# Equus caballus PLCG1 phospholipase C, gamma 1 [ENSECAP00000019222]

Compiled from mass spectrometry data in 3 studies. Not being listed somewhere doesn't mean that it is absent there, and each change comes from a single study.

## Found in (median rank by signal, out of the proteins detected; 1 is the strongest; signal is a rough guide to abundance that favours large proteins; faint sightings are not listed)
right atrium: rank 2200 of 3900 (2 studies, 1900 to 2600)
left atrium: rank 2000 of 3100 (3 studies, 1400 to 2600)
right ventricle: rank 2700 of 4600 (1 study)
left ventricle: rank 2800 of 4500 (1 study)